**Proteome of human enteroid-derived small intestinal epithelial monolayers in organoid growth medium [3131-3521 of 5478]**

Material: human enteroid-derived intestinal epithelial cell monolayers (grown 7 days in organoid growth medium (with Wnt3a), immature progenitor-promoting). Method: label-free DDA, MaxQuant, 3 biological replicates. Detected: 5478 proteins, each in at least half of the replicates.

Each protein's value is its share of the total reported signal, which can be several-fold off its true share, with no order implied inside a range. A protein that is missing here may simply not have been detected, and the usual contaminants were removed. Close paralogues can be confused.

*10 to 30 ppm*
  AAR2 Protein AAR2 homolog [Q9Y312]
  AARSD1 Alanyl-tRNA editing protein Aarsd1 [Q9BTE6]
  AASDHPPT L-aminoadipate-semialdehyde dehydrogenase-phosphopantetheinyl transferase [Q9NRN7]
  ABCB1 ATP-dependent translocase ABCB1 [P08183]
  ABCB6 ATP-binding cassette sub-family B member 6 [Q9NP58]
  ABHD16A Phosphatidylserine lipase ABHD16A [O95870]
  ABHD6 Monoacylglycerol lipase ABHD6 [Q9BV23]
  ABRAXAS2 BRISC complex subunit Abraxas 2 [Q15018]
  ABTB2 Ankyrin repeat and BTB/POZ domain-containing protein 2 [Q8N961]
  ACAD11 Acyl-CoA dehydrogenase family member 11 [Q709F0]
  ACOT2/ACOT1 Acyl-coenzyme A thioesterase 2, mitochondrial [P49753]
  ACP2 Lysosomal acid phosphatase [P11117]
  ADAP1 Arf-GAP with dual PH domain-containing protein 1 [O75689]
  AFG2B ATPase family gene 2 protein homolog B [Q9BVQ7]
  AHCTF1 Protein ELYS [Q8WYP5]
  AHNAK2 Protein AHNAK2 [Q8IVF2]
  AKT1 RAC-alpha serine/threonine-protein kinase [P31749]
  AMDHD2 N-acetylglucosamine-6-phosphate deacetylase [Q9Y303]
  ANKS4B Ankyrin repeat and SAM domain-containing protein 4B [Q8N8V4]
  ANXA9 Annexin A9 [O76027]
  APOOL MICOS complex subunit MIC27 [Q6UXV4]
  ARHGAP12 Rho GTPase-activating protein 12 [Q8IWW6]
  ARHGAP27 Rho GTPase-activating protein 27 [Q6ZUM4]
  ARHGEF18 Rho guanine nucleotide exchange factor 18 [Q6ZSZ5]
  ARHGEF37 Rho guanine nucleotide exchange factor 37 [A1IGU5]
  ARL2 ADP-ribosylation factor-like protein 2 [P36404]
  ARL2BP ADP-ribosylation factor-like protein 2-binding protein [Q9Y2Y0]
  ARMC8 Armadillo repeat-containing protein 8 [Q8IUR7]
  ARPIN Arpin [Q7Z6K5]
  ATP11B Phospholipid-transporting ATPase IF [Q9Y2G3]
  ATP6AP1 V-type proton ATPase subunit S1 [Q15904]
  ATP6AP2 Renin receptor [O75787]
  ATPAF2 ATP synthase mitochondrial F1 complex assembly factor 2 [Q8N5M1]
  AZGP1 Zinc-alpha-2-glycoprotein [P25311]
  BAG5 BAG family molecular chaperone regulator 5 [Q9UL15]
  BARGIN Bargin [Q6ZT62]
  BAZ1B Tyrosine-protein kinase BAZ1B [Q9UIG0]
  BLOC1S2 Biogenesis of lysosome-related organelles complex 1 subunit 2 [Q6QNY1]
  BMS1 Ribosome biogenesis protein BMS1 homolog [Q14692]
  BSPRY B box and SPRY domain-containing protein [Q5W0U4]
  BUD31 Protein BUD31 homolog [P41223]
  C6orf132 Uncharacterized protein C6orf132 [Q5T0Z8]
  CALCOCO2 Calcium-binding and coiled-coil domain-containing protein 2 [Q13137]
  CAPN15 Calpain-15 [O75808]
  CBR4 3-oxoacyl-[acyl-carrier-protein] reductase [Q8N4T8]
  CCDC124 Coiled-coil domain-containing protein 124 [Q96CT7]
  CCNY Cyclin-Y [Q8ND76]
  CCZ1B/CCZ1 Vacuolar fusion protein CCZ1 homolog B [P86790]
  CD276 CD276 antigen [Q5ZPR3]
  CD81 CD81 antigen [P60033]
  CDC73 Parafibromin [Q6P1J9]
  CDS1 Phosphatidate cytidylyltransferase 1 [Q92903]
  CENPV Centromere protein V [Q7Z7K6]
  CEP164 Centrosomal protein of 164 kDa [Q9UPV0]
  CHD2 Chromodomain-helicase-DNA-binding protein 2 [O14647]
  CHMP3 Charged multivesicular body protein 3 [Q9Y3E7]
  CLDN4 Claudin-4 [O14493]
  CLIP1 CAP-Gly domain-containing linker protein 1 [P30622]
  CLN5 Bis(monoacylglycero)phosphate synthase CLN5 [O75503]
  CLPX ATP-dependent clpX-like chaperone, mitochondrial [O76031]
  CLSTN1 Calsyntenin-1 [O94985]
  CNKSR1 Connector enhancer of kinase suppressor of ras 1 [Q969H4]
  CNNM3 Metal transporter CNNM3 [Q8NE01]
  CNOT2 CCR4-NOT transcription complex subunit 2 [Q9NZN8]
  COL4A2 Collagen alpha-2(IV) chain [P08572]
  COMMD8 COMM domain-containing protein 8 [Q9NX08]
  COQ8A Atypical kinase COQ8A, mitochondrial [Q8NI60]
  COX11 Cytochrome c oxidase assembly protein COX11, mitochondrial [Q9Y6N1]
  CTTNBP2NL CTTNBP2 N-terminal-like protein [Q9P2B4]
  CWF19L1 CWF19-like protein 1 [Q69YN2]
  DCAF7 DDB1- and CUL4-associated factor 7 [P61962]
  DCK Deoxycytidine kinase [P27707]
  DCP1A mRNA-decapping enzyme 1A [Q9NPI6]
  DDB2 DNA damage-binding protein 2 [Q92466]
  DENND10/DENND10P1 DENN domain-containing protein 10 [Q8TCE6]
  DHPS Deoxyhypusine synthase [P49366]
  DHX16 Pre-mRNA-splicing factor ATP-dependent RNA helicase DHX16 [O60231]
  DHX38 Pre-mRNA-splicing factor ATP-dependent RNA helicase PRP16 [Q92620]
  DNAJC1 DnaJ homolog subfamily C member 1 [Q96KC8]
  DPY19L1 Protein C-mannosyl-transferase DPY19L1 [Q2PZI1]
  ECSIT Evolutionarily conserved signaling intermediate in Toll pathway, mitochondrial [Q9BQ95]
  EEF1A2 Elongation factor 1-alpha 2 [Q05639]
  EIF1B Eukaryotic translation initiation factor 1b [O60739]
  ELF3 ETS-related transcription factor Elf-3 [P78545]
  ELOVL5 Very long chain fatty acid elongase 5 [Q9NYP7]
  ELP3 Elongator complex protein 3 [Q9H9T3]
  EMD Emerin [P50402]
  ENAH Protein enabled homolog [Q8N8S7]
  ENPP2 Autotaxin [Q13822]
  EPG5 Ectopic P granules protein 5 homolog [Q9HCE0]
  EPHX2 Bifunctional epoxide hydrolase 2 [P34913]
  EXOC6 Exocyst complex component 6 [Q8TAG9]
  EXOSC6 Exosome complex component MTR3 [Q5RKV6]
  FAM114A2 Protein FAM114A2 [Q9NRY5]
  FAM98A Protein FAM98A [Q8NCA5]
  FAR1 Fatty acyl-CoA reductase 1 [Q8WVX9]
  FASTKD1 FAST kinase domain-containing protein 1, mitochondrial [Q53R41]
  FBXL8 F-box/LRR-repeat protein 8 [Q96CD0]
  FIP1L1 Pre-mRNA 3'-end-processing factor FIP1 [Q6UN15]
  FOXRED1 FAD-dependent oxidoreductase domain-containing protein 1 [Q96CU9]
  FXR2 RNA-binding protein FXR2 [P51116]
  FYN Tyrosine-protein kinase Fyn [P06241]
  GALNT1 Polypeptide N-acetylgalactosaminyltransferase 1 [Q10472]
  GALNT4 Polypeptide N-acetylgalactosaminyltransferase 4 [Q8N4A0]
  GCA Grancalcin [P28676]
  GET4 Golgi to ER traffic protein 4 homolog [Q7L5D6]
  GGA2 ADP-ribosylation factor-binding protein GGA2 [Q9UJY4]
  GGCX Vitamin K-dependent gamma-carboxylase [P38435]
  GGT6 Glutathione hydrolase 6 [Q6P531]
  GIT1 ARF GTPase-activating protein GIT1 [Q9Y2X7]
  GOPC Golgi-associated PDZ and coiled-coil motif-containing protein [Q9HD26]
  GPX4 Phospholipid hydroperoxide glutathione peroxidase GPX4 [P36969]
  GRIPAP1 GRIP1-associated protein 1 [Q4V328]
  GTF2H4 General transcription factor IIH subunit 4 [Q92759]
  H6PD GDH/6PGL endoplasmic bifunctional protein [O95479]
  HEATR3 HEAT repeat-containing protein 3 [Q7Z4Q2]
  HEATR5A HEAT repeat-containing protein 5A [Q86XA9]
  HGH1 Protein HGH1 homolog [Q9BTY7]
  HM13 Signal peptide peptidase [Q8TCT9]
  HMGB3 High mobility group protein B3 [O15347]
  HMGCS2 Hydroxymethylglutaryl-CoA synthase, mitochondrial [P54868]
  HPS6 BLOC-2 complex member HPS6 [Q86YV9]
  HSP90AB4P Putative heat shock protein HSP 90-beta 4 [Q58FF6]
  HSPA14 Heat shock 70 kDa protein 14 [Q0VDF9]
  HSPA2 Heat shock-related 70 kDa protein 2 [P54652]
  HTATIP2 Protein HTATIP2 [Q9BUP3]
  IDUA Alpha-L-iduronidase [P35475]
  IGBP1 Immunoglobulin-binding protein 1 [P78318]
  ILKAP Integrin-linked kinase-associated serine/threonine phosphatase 2C [Q9H0C8]
  IPO11 Importin-11 [Q9UI26]
  ITGB2 Integrin beta-2 [P05107]
  ITSN2 Intersectin-2 [Q9NZM3]
  KBTBD11 Kelch repeat and BTB domain-containing protein 11 [O94819]
  KIF3B Kinesin-like protein KIF3B [O15066]
  KRTCAP3 Keratinocyte-associated protein 3 [Q53RY4]
  LDAH Lipid droplet-associated hydrolase [Q9H6V9]
  LEMD3 Inner nuclear membrane protein Man1 [Q9Y2U8]
  LIG1 DNA ligase 1 [P18858]
  LIPG Endothelial lipase [Q9Y5X9]
  LNPK Endoplasmic reticulum junction formation protein lunapark [Q9C0E8]
  LPGAT1 Acyl-CoA:lysophosphatidylglycerol acyltransferase 1 [Q92604]
  LSG1 Large subunit GTPase 1 homolog [Q9H089]
  LYAR Cell growth-regulating nucleolar protein [Q9NX58]
  LZTFL1 Leucine zipper transcription factor-like protein 1 [Q9NQ48]
  MAP1B Microtubule-associated protein 1B [P46821]
  MAP2K6 Dual specificity mitogen-activated protein kinase kinase 6 [P52564]
  MARS2 Methionine--tRNA ligase, mitochondrial [Q96GW9]
  MED1 Mediator of RNA polymerase II transcription subunit 1 [Q15648]
  MED24 Mediator of RNA polymerase II transcription subunit 24 [O75448]
  MELTF Melanotransferrin [P08582]
  MFN1 Mitofusin-1 [Q8IWA4]
  MINK1 Misshapen-like kinase 1 [Q8N4C8]
  MINPP1 Multiple inositol polyphosphate phosphatase 1 [Q9UNW1]
  MOGAT2 2-acylglycerol O-acyltransferase 2 [Q3SYC2]
  MROH1 Maestro heat-like repeat-containing protein family member 1 [Q8NDA8]
  MRPL11 Large ribosomal subunit protein uL11m [Q9Y3B7]
  MRPL19 Large ribosomal subunit protein bL19m [P49406]
  MRPL38 Large ribosomal subunit protein mL38 [Q96DV4]
  MRPL45 Large ribosomal subunit protein mL45 [Q9BRJ2]
  MRPL46 Large ribosomal subunit protein mL46 [Q9H2W6]
  MRPL53 Large ribosomal subunit protein mL53 [Q96EL3]
  MRPS14 Small ribosomal subunit protein uS14m [O60783]
  MRPS6 Small ribosomal subunit protein bS6m [P82932]
  MRPS7 Small ribosomal subunit protein uS7m [Q9Y2R9]
  MTPAP Poly(A) RNA polymerase, mitochondrial [Q9NVV4]
  MTTP Microsomal triglyceride transfer protein large subunit [P55157]
  MVB12A Multivesicular body subunit 12A [Q96EY5]
  MYO1A Unconventional myosin-Ia [Q9UBC5]
  MYORG Myogenesis-regulating glycosidase [Q6NSJ0]
  MZT2B Mitotic-spindle organizing protein 2B [Q6NZ67]
  NADK2 NAD kinase 2, mitochondrial [Q4G0N4]
  NAXD ATP-dependent (S)-NAD(P)H-hydrate dehydratase [Q8IW45]
  NCAPD2 Condensin complex subunit 1 [Q15021]
  NDUFA7 NADH dehydrogenase [ubiquinone] 1 alpha subcomplex subunit 7 [O95182]
  NDUFB3 NADH dehydrogenase [ubiquinone] 1 beta subcomplex subunit 3 [O43676]
  NECAP2 Adaptin ear-binding coat-associated protein 2 [Q9NVZ3]
  NEK9 Serine/threonine-protein kinase Nek9 [Q8TD19]
  NFS1 Cysteine desulfurase [Q9Y697]
  NGDN Neuroguidin [Q8NEJ9]
  NIPSNAP3A Protein NipSnap homolog 3A [Q9UFN0]
  NLN Neurolysin, mitochondrial [Q9BYT8]
  NLRX1 NLR family member X1 [Q86UT6]
  NME3 Nucleoside diphosphate kinase 3 [Q13232]
  NMRAL1 NmrA-like family domain-containing protein 1 [Q9HBL8]
  NOC3L Nucleolar complex protein 3 homolog [Q8WTT2]
  NOL11 Nucleolar protein 11 [Q9H8H0]
  NRAS GTPase NRas [P01111]
  NUDCD2 NudC domain-containing protein 2 [Q8WVJ2]
  NUDCD3 NudC domain-containing protein 3 [Q8IVD9]
  NUDT1 Oxidized purine nucleoside triphosphate hydrolase [P36639]
  NUDT19 Acyl-coenzyme A diphosphatase NUDT19 [A8MXV4]
  NUP58 Nucleoporin p58/p45 [Q9BVL2]
  OCRL Inositol polyphosphate 5-phosphatase OCRL [Q01968]
  OPLAH 5-oxoprolinase [O14841]
  PAFAH2 Platelet-activating factor acetylhydrolase 2, cytoplasmic [Q99487]
  PCYOX1L Prenylcysteine oxidase 1-like [Q8NBM8]
  PDE5A cGMP-specific 3',5'-cyclic phosphodiesterase [O76074]
  PDYN Proenkephalin-B [P01213]
  PI4K2A Phosphatidylinositol 4-kinase type 2-alpha [Q9BTU6]
  PIGK GPI-anchor transamidase [Q92643]
  PIGU GPI-anchor transamidase component PIGU [Q9H490]
  PIH1D1 PIH1 domain-containing protein 1 [Q9NWS0]
  PIK3C2B Phosphatidylinositol 4-phosphate 3-kinase C2 domain-containing subunit beta [O00750]
  PLA2G4A Cytosolic phospholipase A2 [P47712]
  PLEKHA7 Pleckstrin homology domain-containing family A member 7 [Q6IQ23]
  PLEKHS1 Pleckstrin homology domain-containing family S member 1 [Q5SXH7]
  PLIN2 Perilipin-2 [Q99541]
  PLRG1 Pleiotropic regulator 1 [O43660]
  PNO1 RNA-binding protein PNO1 [Q9NRX1]
  POLD1 DNA polymerase delta catalytic subunit [P28340]
  POLDIP3 Polymerase delta-interacting protein 3 [Q9BY77]
  POLE3 DNA polymerase epsilon subunit 3 [Q9NRF9]
  POLR1C DNA-directed RNA polymerases I and III subunit RPAC1 [O15160]
  POLR2B DNA-directed RNA polymerase II subunit RPB2 [P30876]
  PPIL1 Peptidyl-prolyl cis-trans isomerase-like 1 [Q9Y3C6]
  PPIL4 Peptidyl-prolyl cis-trans isomerase-like 4 [Q8WUA2]
  PPP1R14D Protein phosphatase 1 regulatory subunit 14D [Q9NXH3]
  PPP1R2/PPP1R2B Protein phosphatase inhibitor 2 [P41236]
  PPP1R8 Nuclear inhibitor of protein phosphatase 1 [Q12972]
  PPP4R3B Serine/threonine-protein phosphatase 4 regulatory subunit 3B [Q5MIZ7]
  PPP6R2 Serine/threonine-protein phosphatase 6 regulatory subunit 2 [O75170]
  PRAF2 PRA1 family protein 2 [O60831]
  PRPF4 U4/U6 small nuclear ribonucleoprotein Prp4 [O43172]
  PRR15L Proline-rich protein 15-like protein [Q9BU68]
  PSMD9 26S proteasome non-ATPase regulatory subunit 9 [O00233]
  PSMG2 Proteasome assembly chaperone 2 [Q969U7]
  PTPMT1 Phosphatidylglycerophosphatase and protein-tyrosine phosphatase 1 [Q8WUK0]
  PTPN1 Tyrosine-protein phosphatase non-receptor type 1 [P18031]
  QTRT1 Queuine tRNA-ribosyltransferase catalytic subunit 1 [Q9BXR0]
  RAB22A Ras-related protein Rab-22A [Q9UL26]
  RBM15 RNA-binding protein 15 [Q96T37]
  RDH13 Retinol dehydrogenase 13 [Q8NBN7]
  RFK Riboflavin kinase [Q969G6]
  RICTOR Rapamycin-insensitive companion of mTOR [Q6R327]
  RIN1 Ras and Rab interactor 1 [Q13671]
  RNF114 E3 ubiquitin-protein ligase RNF114 [Q9Y508]
  RNMT mRNA cap guanine-N(7) methyltransferase [O43148]
  RP2 Protein XRP2 [O75695]
  RPAP1 RNA polymerase II-associated protein 1 [Q9BWH6]
  RPF2 Ribosome production factor 2 homolog [Q9H7B2]
  RPP40 Ribonuclease P protein subunit p40 [O75818]
  RPRD2 Regulation of nuclear pre-mRNA domain-containing protein 2 [Q5VT52]
  SCAMP1 Secretory carrier-associated membrane protein 1 [O15126]
  SDF2L1 Stromal cell-derived factor 2-like protein 1 [Q9HCN8]
  SEC61B Protein transport protein Sec61 subunit beta [P60468]
  SEC62 Translocation protein SEC62 [Q99442]
  SEMA4G Semaphorin-4G [Q9NTN9]
  SEPHS2 Selenide, water dikinase 2 [Q99611]
  SIL1 Nucleotide exchange factor SIL1 [Q9H173]
  SLC12A7 Solute carrier family 12 member 7 [Q9Y666]
  SLC25A15 Mitochondrial ornithine transporter 1 [Q9Y619]
  SLC39A14 Metal cation symporter ZIP14 [Q15043]
  SLC44A4 Choline transporter-like protein 4 [Q53GD3]
  SLC9A3 Sodium/hydrogen exchanger 3 [P48764]
  SLTM SAFB-like transcription modulator [Q9NWH9]
  SMARCB1 SWI/SNF-related matrix-associated actin-dependent regulator of chromatin subfamily B member 1 [Q12824]
  SMARCD2 SWI/SNF-related matrix-associated actin-dependent regulator of chromatin subfamily D member 2 [Q92925]
  SMARCE1 SWI/SNF-related matrix-associated actin-dependent regulator of chromatin subfamily E member 1 [Q969G3]
  SMC5 Structural maintenance of chromosomes protein 5 [Q8IY18]
  SMG1 Serine/threonine-protein kinase SMG1 [Q96Q15]
  SNRPB/SNRPN Small nuclear ribonucleoprotein-associated proteins B and B' [P14678]
  SNRPC U1 small nuclear ribonucleoprotein C [P09234]
  SNX33 Sorting nexin-33 [Q8WV41]
  SPNS1 Protein spinster homolog 1 [Q9H2V7]
  SRPK1 SRSF protein kinase 1 [Q96SB4]
  SSU72 RNA polymerase II subunit A C-terminal domain phosphatase SSU72 [Q9NP77]
  STARD4 StAR-related lipid transfer protein 4 [Q96DR4]
  STK4 Serine/threonine-protein kinase 4 [Q13043]
  STRN4 Striatin-4 [Q9NRL3]
  STX16 Syntaxin-16 [O14662]
  SUMO1 Small ubiquitin-related modifier 1 [P63165]
  SUPT6H Transcription elongation factor SPT6 [Q7KZ85]
  SYF2 Pre-mRNA-splicing factor SYF2 [O95926]
  TAF15 TATA-binding protein-associated factor 2N [Q92804]
  TAGLN Transgelin [Q01995]
  TAOK3 Serine/threonine-protein kinase TAO3 [Q9H2K8]
  TATDN1 Deoxyribonuclease TATDN1 [Q6P1N9]
  TBC1D15 TBC1 domain family member 15 [Q8TC07]
  TBC1D17 TBC1 domain family member 17 [Q9HA65]
  TBL2 Transducin beta-like protein 2 [Q9Y4P3]
  THOC6 THO complex subunit 6 [Q86W42]
  THUMPD1 THUMP domain-containing protein 1 [Q9NXG2]
  TMBIM6 Bax inhibitor 1 [P55061]
  TMC5 Transmembrane channel-like protein 5 [Q6UXY8]
  TMEM167A Protein kish-A [Q8TBQ9]
  TMEM41A Transmembrane protein 41A [Q96HV5]
  TMF1 TATA element modulatory factor [P82094]
  TMPRSS4 Transmembrane protease serine 4 [Q9NRS4]
  TMT1A Thiol S-methyltransferase TMT1A [Q9H8H3]
  TOMM5 Mitochondrial import receptor subunit TOM5 homolog [Q8N4H5]
  TOR4A Torsin-4A [Q9NXH8]
  TP53I11 Tumor protein p53-inducible protein 11 [O14683]
  TPRN Taperin [Q4KMQ1]
  TRA2A Transformer-2 protein homolog alpha [Q13595]
  TRAPPC8 Trafficking protein particle complex subunit 8 [Q9Y2L5]
  TRMT11 tRNA (guanine(10)-N(2))-methyltransferase TRMT11 [Q7Z4G4]
  TRNT1 CCA tRNA nucleotidyltransferase 1, mitochondrial [Q96Q11]
  TRRAP Transformation/transcription domain-associated protein [Q9Y4A5]
  TUBAL3 Tubulin alpha chain-like 3 [A6NHL2]
  TXNRD2 Thioredoxin reductase 2, mitochondrial [Q9NNW7]
  UBASH3B Ubiquitin-associated and SH3 domain-containing protein B [Q8TF42]
  UBE2A Ubiquitin-conjugating enzyme E2 A [P49459]
  UBE2O (E3-independent) E2 ubiquitin-conjugating enzyme [Q9C0C9]
  UBE2Z Ubiquitin-conjugating enzyme E2 Z [Q9H832]
  UNC119B Protein unc-119 homolog B [A6NIH7]
  USP34 Ubiquitin carboxyl-terminal hydrolase 34 [Q70CQ2]
  USP8 Ubiquitin carboxyl-terminal hydrolase 8 [P40818]
  UTP18 U3 small nucleolar RNA-associated protein 18 homolog [Q9Y5J1]
  VIPAS39 Spermatogenesis-defective protein 39 homolog [Q9H9C1]
  VKORC1L1 Vitamin K epoxide reductase complex subunit 1-like protein 1 [Q8N0U8]
  VPS26B Vacuolar protein sorting-associated protein 26B [Q4G0F5]
  VPS33B Vacuolar protein sorting-associated protein 33B [Q9H267]
  VPS50 Syndetin [Q96JG6]
  VPS52 Vacuolar protein sorting-associated protein 52 homolog [Q8N1B4]
  VRK1 Serine/threonine-protein kinase VRK1 [Q99986]
  VSNL1 Visinin-like protein 1 [P62760]
  XPNPEP3 Xaa-Pro aminopeptidase 3 [Q9NQH7]
  XPO4 Exportin-4 [Q9C0E2]
  XPO5 Exportin-5 [Q9HAV4]
  YIPF6 Protein YIPF6 [Q96EC8]
  ZC3H14 Zinc finger CCCH domain-containing protein 14 [Q6PJT7]
  ZC3H15 Zinc finger CCCH domain-containing protein 15 [Q8WU90]
  ZNF185 Zinc finger protein 185 [O15231]
  ZNF598 E3 ubiquitin-protein ligase ZNF598 [Q86UK7]
  ZPR1 Zinc finger protein ZPR1 [O75312]

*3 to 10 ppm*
  ADAM15 Disintegrin and metalloproteinase domain-containing protein 15 [Q13444]
  APAF1 Apoptotic protease-activating factor 1 [O14727]
  BTAF1 TATA-binding protein-associated factor 172 [O14981]
  CCS Copper chaperone for superoxide dismutase [O14618]
  CDK11B Cyclin-dependent kinase 11B [P21127]
  CFAP20 Cilia- and flagella-associated protein 20 [Q9Y6A4]
  CMC1 COX assembly mitochondrial protein homolog [Q7Z7K0]
  CROT Peroxisomal carnitine O-octanoyltransferase [Q9UKG9]
  DDI2 Protein DDI1 homolog 2 [Q5TDH0]
  DTD1 D-aminoacyl-tRNA deacylase 1 [Q8TEA8]
  ECE1 Endothelin-converting enzyme 1 [P42892]
  EFNB2 Ephrin-B2 [P52799]
  ENOSF1 Mitochondrial enolase superfamily member 1 [Q7L5Y1]
  FAM136A Protein FAM136A [Q96C01]
  FKBP15 FK506-binding protein 15 [Q5T1M5]
  FOCAD Focadhesin [Q5VW36]
  GDPGP1 GDP-D-glucose phosphorylase 1 [Q6ZNW5]
  GOLT1B Vesicle transport protein GOT1B [Q9Y3E0]
  GSTA1 Glutathione S-transferase A1 [P08263]
  GTF2B Transcription initiation factor IIB [Q00403]
  GTF3C1 General transcription factor 3C polypeptide 1 [Q12789]
  HMG20A High mobility group protein 20A [Q9NP66]
  HTATSF1 17S U2 SnRNP complex component HTATSF1 [O43719]
  IGFBP2 Insulin-like growth factor-binding protein 2 [P18065]
  KIF1C Kinesin-like protein KIF1C [O43896]
  LSR Lipolysis-stimulated lipoprotein receptor [Q86X29]
  MAN2C1 Alpha-mannosidase 2C1 [Q9NTJ4]
  MPC2 Mitochondrial pyruvate carrier 2 [O95563]
  MRPL13 Large ribosomal subunit protein uL13m [Q9BYD1]
  MRPL16 Large ribosomal subunit protein uL16m [Q9NX20]
  MRPS10 Small ribosomal subunit protein uS10m [P82664]
  MRTO4 mRNA turnover protein 4 homolog [Q9UKD2]
  MYD88 Myeloid differentiation primary response protein MyD88 [Q99836]
  MYH11 Myosin-11 [P35749]
  NDUFA4 Cytochrome c oxidase subunit NDUFA4 [O00483]
  NDUFB1 NADH dehydrogenase [ubiquinone] 1 beta subcomplex subunit 1 [O75438]
  NDUFB6 NADH dehydrogenase [ubiquinone] 1 beta subcomplex subunit 6 [O95139]
  NEBL Nebulette [O76041]
  NENF Neudesin [Q9UMX5]
  NOB1 RNA-binding protein NOB1 [Q9ULX3]
  NUB1 NEDD8 ultimate buster 1 [Q9Y5A7]
  OXA1L Mitochondrial inner membrane protein OXA1L [Q15070]
  PARP10 Protein mono-ADP-ribosyltransferase PARP10 [Q53GL7]
  PDP1 [Pyruvate dehydrogenase [acetyl-transferring]]-phosphatase 1, mitochondrial [Q9P0J1]
  PDXP Chronophin [Q96GD0]
  PDZD11 PDZ domain-containing protein 11 [Q5EBL8]
  PIK3C3 Phosphatidylinositol 3-kinase catalytic subunit type 3 [Q8NEB9]
  POGLUT3 Protein O-glucosyltransferase 3 [Q7Z4H8]
  POP1 Ribonucleases P/MRP protein subunit POP1 [Q99575]
  PPIF Peptidyl-prolyl cis-trans isomerase F, mitochondrial [P30405]
  PPM1F Protein phosphatase 1F [P49593]
  PPP1CC Serine/threonine-protein phosphatase PP1-gamma catalytic subunit [P36873]
  PPP1R3G Protein phosphatase 1 regulatory subunit 3G [B7ZBB8]
  RAD54L2 Helicase ARIP4 [Q9Y4B4]
  SLC27A4 Long-chain fatty acid transport protein 4 [Q6P1M0]
  SLC39A4 Zinc transporter ZIP4 [Q6P5W5]
  STAMBP STAM-binding protein [O95630]
  TBC1D10A TBC1 domain family member 10A [Q9BXI6]
  TMPPE Transmembrane protein with metallophosphoesterase domain [Q6ZT21]
  UBAC1 Ubiquitin-associated domain-containing protein 1 [Q9BSL1]
  VPS39 Vam6/Vps39-like protein [Q96JC1]
  WDR43 WD repeat-containing protein 43 [Q15061]
  ZBTB7A Zinc finger and BTB domain-containing protein 7A [O95365]
  ZC3HAV1L Zinc finger CCCH-type antiviral protein 1-like [Q96H79]
  ZFR Zinc finger RNA-binding protein [Q96KR1]
  ZNG1C/ZNG1B/ZNG1A/… Zinc-regulated GTPase metalloprotein activator 1C [Q5JTY5]